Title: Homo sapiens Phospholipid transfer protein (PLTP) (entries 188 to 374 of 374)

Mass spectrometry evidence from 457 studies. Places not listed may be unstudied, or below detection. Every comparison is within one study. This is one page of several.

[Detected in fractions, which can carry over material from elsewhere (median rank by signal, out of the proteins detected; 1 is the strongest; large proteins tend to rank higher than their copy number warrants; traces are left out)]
* cerebrospinal fluid, bead-enriched fraction: rank 74 of 880 (1 study)
* adipocytes, culture medium: rank 100 of 1600 (1 study)
* A431 cells, culture medium: rank 88 of 1100 (1 study)
* brain microvascular endothelial cells, extracellular vesicles: rank 130 of 2200 (2 studies, 99 to 170)
* RPE-1 cells, culture medium: rank 59 of 410 (1 study)
* induced pluripotent stem cells, culture medium: rank 120 of 1600 (1 study)
* Man-13 embryonic stem cells, culture medium: rank 150 of 2300 (1 study)
* adipose-derived stem cells, culture medium: rank 100 of 700 (1 study)
* MIA PaCa-2 cells, culture medium: rank 200 of 2500 (3 studies, 36 to 450)
* blood serum, depleted of abundant proteins: rank 120 of 960 (4 studies, 100 to 160)
* cardiac progenitor cells, extracellular vesicles: rank 140 of 1100 (1 study)
* carotid atherosclerotic plaque, extracellular vesicles: rank 130 of 980 (2 studies, 130 to 140)
* cerebrospinal fluid, depleted of abundant proteins: rank 130 of 750 (3 studies, 120 to 200)
* THP-1 macrophages, culture medium: rank 160 of 1200 (1 study)
* pancreatic cancer cell lines, culture medium: rank 260 of 2900 (2 studies, 240 to 280)
* DiFi cells, supermeres: rank 170 of 1100 (2 studies, 110 to 220)
* pericardial fluid, depleted of abundant proteins: rank 110 of 380 (1 study)
* PC-3 cells, extracellular vesicles: rank 260 of 2100 (2 studies, 150 to 380)
* mesenchymal stromal cells, extracellular vesicles: rank 270 of 2200 (1 study)
* lung cancer cell lines, culture medium: rank 380 of 4100 (1 study)
* JEG-3 cells, extracellular vesicles: rank 250 of 1600 (1 study)
* N/TERT keratinocytes, culture medium: rank 170 of 740 (1 study)
* blood plasma, depleted of abundant proteins: rank 190 of 860 (17 studies, middle half 140 to 220)
* JEG-3 cells, extracellular vesicles (Homo sapiens with Zika virus): rank 260 of 1600 (1 study)
* mesenchymal stem cells, culture medium: rank 210 of 950 (1 study)
* fibroblasts, culture medium: rank 180 of 620 (1 study)
* pancreatic stellate cells, culture medium: rank 250 of 1100 (1 study)
* adipose-derived mesenchymal stromal cells, culture medium: rank 230 of 880 (3 studies, 160 to 450)
* cancer-associated fibroblasts, culture medium: rank 500 of 4100 (1 study)
* HaCaT cells, culture medium: rank 260 of 1100 (1 study)
* blood plasma, extracellular vesicles: rank 240 of 950 (5 studies, 150 to 440)
* primary NK cells, extracellular vesicles: rank 350 of 1700 (1 study)
* saliva, extracellular vesicles: rank 290 of 1100 (1 study)
* amniotic mesenchymal stem cells, culture medium: rank 280 of 970 (1 study)
* aorta, anion exchange late peak: rank 320 of 1200 (1 study)
* AGS cells, extracellular vesicles (Homo sapiens with Helicobacter pylori): rank 390 of 1600 (1 study)
* SK-OV-3 cells, extracellular vesicles: rank 340 of 1200 (1 study)
* HBEC34-KT cells, culture medium: rank 380 of 1400 (1 study)
* HPDE cells, culture medium: rank 450 of 2000 (1 study)
* aorta, anion exchange early peak: rank 350 of 1200 (1 study)
* dental pulp stem cells, culture medium: rank 490 of 2300 (1 study)
* aorta, heparin cation exchange peak: rank 460 of 1900 (1 study)
* HUVEC, culture medium: rank 590 of 3100 (1 study)
* colorectal cancer cell lines, culture medium: rank 710 of 4100 (1 study)
* ASC52telo cells, extracellular vesicles: rank 690 of 3700 (1 study)
* colorectal cancer organoids, culture medium: rank 700 of 3700 (1 study)
* BxPC-3 cells, culture medium: rank 600 of 2600 (1 study)
* stem cells from human exfoliated deciduous teeth, culture medium: rank 560 of 2100 (1 study)
* N/TERT keratinocytes, cell surface: rank 690 of 2800 (1 study)
* glioblastoma cells, culture medium: rank 620 of 2300 (1 study)
* bronchial epithelial cells, mucus: rank 830 of 4000 (1 study)
* Caco-2 cells, culture medium: rank 620 of 2200 (1 study)
* SW480 cells, culture medium: rank 860 of 3700 (2 studies, 590 to 1100)
* HNSCC cell lines, culture medium: rank 800 of 3000 (1 study)
* nasal epithelial cells, mucus: rank 970 of 4000 (1 study)
* pancreatic cancer cell lines, cell surface: rank 1000 of 3600 (1 study)

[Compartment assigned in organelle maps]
* cytosol, including cytoskeleton (UniProt gives secreted and nucleus): HCC827 cells
* mitochondrial membrane (UniProt gives secreted and nucleus): U251 cells
* endoplasmic reticulum (UniProt gives secreted and nucleus): HEK293 cells

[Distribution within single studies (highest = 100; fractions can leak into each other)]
* SK-BR-3 cells 100, BT-549 cells 73, HCC70 cells 35, HCC1187 cells 21, down to HCC1954 cells 11
* HCC2157 cells 100, BT-549 cells 21, HCC1937 cells 13, SUM185PE cells 12, down to HCC1599 cells 9
* embryoid bodies 100, foreskin fibroblasts 71, embryonic stem cells 57
* SK-MEL-3 cells 100, G-361 cells 14, SH-4 cells 13, RPMI-7951 cells 8, down to SK-MEL-1 cells 3
* ALL-PO cells 100, Kasumi-10 cells 77, TMD5 cells 61, RCH-ACV cells 56, down to REH cells 13
* induced pluripotent stem cells 100, iPSC-derived endothelial cells 17
* skull 100, pelvis 47, vertebra 34
* pancreatic cancer cell lines culture medium 100, lung cancer cell lines culture medium 88, cancer-associated fibroblasts culture medium 63, colorectal cancer cell lines culture medium 50
* fractions of aorta: anion exchange early peak 100, anion exchange late peak 96, whole extract 42
* fractions of aorta: heparin cation exchange peak 100, anion exchange late peak 95, whole extract 43
* fractions of MDA-MB-231 cells: large extracellular vesicles 100, small extracellular vesicles 47, motile vesicles 8, blebbisomes 6

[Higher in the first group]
* 22Rv1 prostate cancer cells vs benign RWPE-1 cells, both in MEM [human 22Rv1 prostate cancer cells vs human RWPE-1 benign prostate epithelial cells]: quantified only in 22Rv1 (n=3)
* severe calcific aortic stenosis vs non-stenotic controls [aortic valve tissue from human patients]: 3.3× (n=9)
* severe vs mild COVID-19 [extracellular vesicles isolated from human blood plasma]: 2.6× (n=8)
* 3 months postpartum vs third trimester of pregnancy [serum from mothers in a mother-infant cohort]: 1.8× (n=22)
* active MSC-EV preparations vs platelet lysate EV control [extracellular vesicles from conditioned medium of human bone marrow mesenchymal stromal cells vs extracellular vesicles prepared from unconditioned platelet lysate-supplemented culture medium]: 1.5× (n=3)
* 0.1% blood spike-in vs no blood [cerebrospinal fluid from human donors]: 2.2× (n=4)
* 1% blood spike-in vs no blood [cerebrospinal fluid from human donors]: 1.8× (n=4)
* microsatellite stable colorectal cancer vs healthy colon [newly synthesized secreted proteins in culture medium of patient-derived colon organoids]: 18× (n=3)
* conversion into adipocyte-like cells vs non-converted fibroblasts [normal human dermal fibroblasts cultured in vitro]: quantified only in Adipocyte-like (n=6)
* 3D bioreactor vs 2D plate culture, exomeres [conditioned medium of human DiFi colorectal cancer cells]: 3.1× (n=3)
* embryoid bodies vs iPSCs [embryoid bodies differentiated from human hi12 iPSCs vs human hi12 induced pluripotent stem cells]: 1.5× (n=3)
* embryoid body differentiation vs undifferentiated stem cells [embryoid bodies differentiated from human H9 embryonic stem cells vs human H9 embryonic stem cells]: 1.7× (n=3)
* invasive carcinoma vs FOXJ1-negative epithelium [laser-microdissected epithelial cells from human fallopian tube lesions and high-grade serous carcinoma]: 2.6× (n=6)
* testosterone, follistatin and myokine cocktail combined vs untreated [human embryonic stem cell-derived skeletal muscle myotubes (GENEA016 line) differentiated in culture]: 2.7× (n=3)
* follistatin vs untreated [human embryonic stem cell-derived skeletal muscle myotubes (GENEA016 line) differentiated in culture]: 2.4× (n=3)
* 10 mM FAC vs untreated [human Huh7 hepatoma cells]: 2.3× (n=4)
* 10 mM FAC with copper vs untreated [human Huh7 hepatoma cells]: 2.3× (n=4)
* DMAG-17 (3 days) vs untreated [proliferative early-passage human IMR90 lung fibroblasts]: 1.6× (n=3)
* serum starvation (0.01% FBS, 1 day) vs complete medium [proliferative early-passage human IMR90 lung fibroblasts]: 2.1× (n=3)
* iPSC 201B7 vs parental dermal fibroblasts [human induced pluripotent stem cells 201B7 vs human dermal fibroblasts HDF1388 in culture]: 4.1× (n=3)
* day 9 of differentiation vs day 0 iPSCs [human Ff-I01 iPSCs differentiated into hepatocyte-like cells in 2D culture]: 1.7× (n=3)
* day 11 of differentiation vs day 0 iPSCs [human Ff-I01 iPSCs differentiated into hepatocyte-like cells in 2D culture]: 1.7× (n=3)
* day 13 of differentiation vs day 0 iPSCs [human Ff-I01 iPSCs differentiated into hepatocyte-like cells in 2D culture]: 1.8× (n=3)
* day 17 of differentiation vs day 0 iPSCs [human Ff-I01 iPSCs differentiated into hepatocyte-like cells in 2D culture]: 4.5× (n=2)
* day 21 of differentiation vs day 0 iPSCs [human Ff-I01 iPSCs differentiated into hepatocyte-like cells in 2D culture]: 1.8× (n=3)
* ATP6V1E1 knockdown vs non-targeting control [lysosomes isolated by Lyso-IP from human K562 CRISPRi cells (total lysosomal extract)]: 3.4× (n=3)
* lung tumor vs normal tumor-adjacent tissue [lung tissue of non-small cell lung cancer patients]: 1.7× (n=25)
* idiopathic pulmonary fibrosis vs non-ILD control [soluble protein fraction of human lung tissue]: 6.2× (n=5)
* JPH203 vs untreated [human MIA PaCa-2 pancreatic cancer cells]: 1.4× (n=3)
* M2c (M-CSF, then IL-10) vs M1 (GM-CSF, then LPS and IFN-γ) [primary human monocyte-derived macrophages differentiated in vitro from blood CD14+ monocytes]: quantified only in M2c (n=4)
* HPV8-E7 wild type vs empty vector [culture supernatant of human N/TERT keratinocytes grown on fibronectin]: 1.6× (n=6)
* EZH2 inhibitor vs DMSO [human OCI-Ly8 diffuse large B cell lymphoma cells]: 1.8× (n=4)
* doxycycline-induced CDS2 knockout vs DMSO vehicle [human OMM2.5 uveal melanoma cells expressing Cas9 with a doxycycline-inducible CDS2 sgRNA]: 1.6× (n=3)
* RMC-7977 (168 h) vs DMSO [human PANC-1 pancreatic cancer cells]: 2× (n=3)
* PC3 prostate cancer cells vs benign RWPE-1 cells, both in MEM [human PC3 prostate cancer cells vs human RWPE-1 benign prostate epithelial cells]: quantified only in PC3 (n=3)
* day 8 vs day 0 of neuronal induction, 2D culture [human ReNcell neural stem cells differentiated into neurons]: 1.6× (n=2)
* rosiglitazone vs DMSO (4 days) [in vitro differentiated human SGBS adipocytes]: 2× (n=4)
* 10 µM TBBPS vs DMSO (4 days) [in vitro differentiated human SGBS adipocytes]: 1.7× (n=4)
* 10 µM TCBPA vs DMSO (4 days) [in vitro differentiated human SGBS adipocytes]: 1.5× (n=4)
* rosiglitazone vs DMSO (8 days) [in vitro differentiated human SGBS adipocytes]: 2.8× (n=3); this study has 4 more such comparisons
* retinoic acid in 10% FBS for 6 days vs undifferentiated [human SH-SY5Y neuroblastoma cells]: quantified only in high RA d6 (n=3)
* retinoic acid then retinoic acid plus TPA in 10% FBS for 6 days vs undifferentiated [human SH-SY5Y neuroblastoma cells]: quantified only in high RA/TPA d6 (n=3)
* differentiation for 10 days vs undifferentiated, wild type [human SH-SY5Y neuroblastoma cells]: 2.1× (n=3)
* 2 days after wounding vs 1 day after wounding [full-thickness skin biopsies from leg wounds of healthy older adults]: 1.6× (n=14)
* 7 days after wounding vs 1 day after wounding [full-thickness skin biopsies from leg wounds of healthy older adults]: 1.7× (n=14)
* primary ciliary dyskinesia vs cystic fibrosis before therapy [sputum of adults and adolescents]: 3.7× (n=29)
* primary ciliary dyskinesia vs cystic fibrosis on elexacaftor/tezacaftor/ivacaftor therapy [sputum of adults and adolescents]: 2.9× (n=29)
* hypoxia vs normoxia, both at pH 6.4 [human SW1222 colorectal cancer cells]: 2.5× (n=3)
* early-onset Alzheimer's disease vs age-matched cognitively unimpaired younger controls [post-mortem middle temporal lobe grey matter from human donors]: 1.6× (n=11)
* 2% DMSO vs N2B27 medium without DMSO [human naive pluripotent stem cells differentiated in 2D culture toward trophectoderm]: 1.9×
* reconditioning with whole blood vs decellularized [tissue-engineered human veins]: 3.3× (n=15)

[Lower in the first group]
* CR-1-31-B (10 nM, 36 h) vs DMSO [BRAF-inhibitor-resistant human A375R melanoma cells selected with PLX4032]: quantified only in A375R DMSO (n=4)
* TGS1 knockdown vs control shRNA [human acute myeloid leukaemia cells]: 1.6× (n=3)
* about 31-33 weeks vs about 20 weeks of gestation [albumin-depleted amniotic fluid from pregnant women]: 2.3× (n=7)
* about 31-33 weeks vs about 26 weeks of gestation [albumin-depleted amniotic fluid from pregnant women]: 1.7× (n=7)
* term vs second trimester gestation [extracellular vesicles isolated from human amniotic fluid]: 2.4× (n=6)
* 1 month after liposomal amphotericin B treatment vs active disease before treatment [plasma-derived extracellular vesicles from patients with visceral leishmaniasis]: 2.1× (n=3, technical repeats)
* 3 months after liposomal amphotericin B treatment vs active disease before treatment [plasma-derived extracellular vesicles from patients with visceral leishmaniasis]: 2.8× (n=3, technical repeats)
* COVID-19 patients vs healthy controls [high-abundance-protein-depleted serum from adult humans]: 1.4× (n=7)
* CHIR99021 vs untreated [concentrated conditioned medium of human bone marrow-derived multipotent stromal cells cultured in serum-free medium]: 1.9× (n=4)
* CHIR99021 plus IFN-gamma vs untreated [concentrated conditioned medium of human bone marrow-derived multipotent stromal cells cultured in serum-free medium]: 1.8× (n=4)
* prototypic OROV BeAn infection vs mock [brain organoids derived from human induced pluripotent stem cells]: 4.3× (n=3)
* novel reassortant OROV infection vs mock [brain organoids derived from human induced pluripotent stem cells]: 4× (n=3)
* triple-negative breast tumor vs matched adjacent non-tumor tissue [surgically resected breast tissue from patients with triple-negative breast cancer]: 4.2× (n=9)
* complicated lesion vs atheromatous plaque [human carotid artery tissue]: 5.9× (n=5)
* 14 days of differentiation (PBS) vs undifferentiated [human neural stem cells differentiated in culture for 14 days vs human neural stem cells in culture]: quantified only in undifferentiated (n=3)
* V8 protease (24 h) vs vehicle control [culture medium of human HaCaT keratinocytes]: 8.2× (n=5)
* narciclasine (24 h) vs DMSO [human HMC3 microglial cells]: 1.9× (n=3)
* Torin2 (24 h) vs DMSO [human HMC3 microglial cells]: 1.6× (n=3)
* MERS-CoV infection (24 h) vs mock [human Huh7 hepatoma cells]: 1.6× (n=3)
* 5 uM alpha-amanitin (24 h) vs DMSO control [secretome (conditioned medium) of human Huh-7 cells]: 2.2× (n=2)
* Inflachromene (5 days) vs untreated [proliferative early-passage human IMR90 lung fibroblasts]: 2.1× (n=3)
* induced hepatocytes vs iPSCs, both control [induced hepatocytes differentiated from human iPSCs in culture vs human induced pluripotent stem cells]: 4.2× (n=5)
* Ngn2-induced neurons (18 days) vs hiPSCs [human hiPSC-derived Ngn2-induced neurons vs human hiPSCs]: 3.9× (n=2)
* day 1 vs day 0 of neuronal differentiation [H9 human embryonic stem cells differentiating into induced neurons by NGN2 induction]: 3.4× (n=2)
* day 2 vs day 0 of neuronal differentiation [H9 human embryonic stem cells differentiating into induced neurons by NGN2 induction]: 3.7× (n=2)
* day 4 vs day 0 of neuronal differentiation [H9 human embryonic stem cells differentiating into induced neurons by NGN2 induction]: 2.3× (n=2)
* day 6 vs day 0 of neuronal differentiation [H9 human embryonic stem cells differentiating into induced neurons by NGN2 induction]: 4× (n=2); this study has 3 more such comparisons
* day 7 of neuronal induction vs undifferentiated iPSCs [human iPSC-derived cells carrying doxycycline-inducible NGN2, cultured feeder-free]: 2.9× (n=3)
* day 14 of neuronal induction vs undifferentiated iPSCs [human iPSC-derived cells carrying doxycycline-inducible NGN2, cultured feeder-free]: 2.5× (n=3)
* JC polyomavirus infection (day 28) vs mock infection [small extracellular vesicles from the supernatant of human iPSC-derived astrocytes]: 4× (n=4)
* TNFα and IL-1β stimulation (14 days) vs unstimulated [small extracellular vesicles from the supernatant of human iPSC-derived astrocytes]: 2.1× (n=5)
* iPSC-derived endothelial cells (day 21) vs undifferentiated iPSCs [human iPSC-derived endothelial cells vs human induced pluripotent stem cells]: 4.8× (n=3)
* day 17 of differentiation vs day 0 [human induced pluripotent stem cells differentiated into keratinocytes in culture]: 1.9× (n=5)
* day 3 of neuronal differentiation vs undifferentiated iPSCs [human KOLF2.1J iPSCs differentiated into neurons in culture]: 2.6× (n=5)
* day 7 of neuronal differentiation vs undifferentiated iPSCs [human KOLF2.1J iPSCs differentiated into neurons in culture]: 6.2× (n=5)
* day 10 of neuronal differentiation vs undifferentiated iPSCs [human KOLF2.1J iPSCs differentiated into neurons in culture]: 6.9× (n=5)
* day 14 of neuronal differentiation vs undifferentiated iPSCs [human KOLF2.1J iPSCs differentiated into neurons in culture]: quantified only in day 0 (n=5)
* hypoxia (1% O2, 48 h) then 5-day normoxic recovery vs normoxia at day 25 [iPSC-derived kidney organoids at day 25 of differentiation]: 1.7× (n=4)
* day 34 vs day 22 of differentiation [kidney organoids differentiated from human induced pluripotent stem cells]: 4.6× (n=3)
* HFrEF without right ventricular dysfunction vs non-failing donor hearts [left ventricular myocardium of human hearts]: 3.7× (n=10)
* compound T (48 h) vs DMSO [human PC3 cells]: 1.5× (n=3)
* 12 h after enzymatic dissociation vs undissociated monolayer [human induced pluripotent stem cell-derived retinal pigment epithelium monolayers]: 3.3× (n=3)
* 48 h after enzymatic dissociation vs undissociated monolayer [human induced pluripotent stem cell-derived retinal pigment epithelium monolayers]: 2.7× (n=3)
* HFrEF with right ventricular dysfunction vs non-failing donor hearts [right ventricular myocardium of human hearts]: 3× (n=10)
* leiomyosarcoma vs undifferentiated pleomorphic sarcoma [formalin-fixed paraffin-embedded soft tissue sarcoma tumours from patients]: 1.8× (n=10)
* synovial sarcoma vs undifferentiated pleomorphic sarcoma [formalin-fixed paraffin-embedded soft tissue sarcoma tumours from patients]: 2× (n=8)
* periprosthetic joint infection vs non-infectious arthroplasty failure [sonicate fluid from arthroplasty components removed at revision surgery from people]: 2× (n=24)

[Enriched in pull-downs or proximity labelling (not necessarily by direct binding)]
* 3xFLAG-AMBRA1 pull-down vs 3xFLAG alone, both with pevonedistat [anti-FLAG pull-downs from human BT-12 atypical teratoid rhabdoid tumor cells]: quantified only in BT12 AMBRA1 inhibitor (n=5)
* Ac4GalNAz-labelled pull-down vs vehicle (DMSO) pull-down [streptavidin pull-downs of newly synthesized extracellular matrix proteins from human NCI-H358 lung carcinoma cell tumoroids]: quantified only in tumoroid Ac4GalNAz (n=4)

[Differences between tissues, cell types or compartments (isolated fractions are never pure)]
* amniotic mesenchymal stem cell medium vs amniotic epithelial cell medium [Homo sapiens culture medium]: quantified only in hAMSC medium (n=3)
* anion exchange late peak vs protein extract [guanidine-HCl extracts of thoracic aortic aneurysm tissue from patients]: 1.9× higher (n=3)
* anion exchange early peak vs protein extract [guanidine-HCl extracts of thoracic aortic aneurysm tissue from patients]: 2.3× higher (n=3)
* CAF secretome vs colorectal cancer cell secretome [Homo sapiens culture medium]: 1.5× higher (n=9)
* P1 subpopulation vs unfractionated bulk sEVs [Homo sapiens cardiac progenitor cells extracellular vesicles]: 2.6× lower (n=4)
* P1 vs P2 subpopulation [small extracellular vesicles from human cardiac progenitor cell cultures, SEC-separated]: 1.8× lower (n=4)
* extracellular vesicles vs input CSF [Homo sapiens cerebrospinal fluid]: 8.5× higher (n=2, technical repeats)
* exomeres vs extracellular vesicle pellet, 2D culture [conditioned medium of human DiFi colorectal cancer cells]: quantified only in Exomere 2D (n=3)
* supermeres vs extracellular vesicle pellet, 2D culture [conditioned medium of human DiFi colorectal cancer cells]: quantified only in Supermere 2D (n=3)
* MoVes vs small EVs [extracellular vesicles from human MDA-MB-231 breast cancer cells]: 6× lower (n=3)
* extracellular vesicle fraction vs soluble factor fraction [serum-free conditioned medium of human MRC5 lung fibroblasts]: 11× lower (n=5)
* ductal organoids vs exocrine tissue [Homo sapiens]: quantified only in Exocrine tissue (n=2)
* islets vs exocrine tissue, non-pregnant [Homo sapiens]: 5× lower (n=6)
* skull vs pelvis [Homo sapiens]: 2.1× higher (n=15)
* skull vs vertebra [Homo sapiens]: 2.7× higher (n=15)
* subacromial bursa vs supraspinatus tendon [Homo sapiens]: 2.6× lower (n=7)
* synovial fluid vs blood plasma [Homo sapiens]: 4.4× higher (n=9)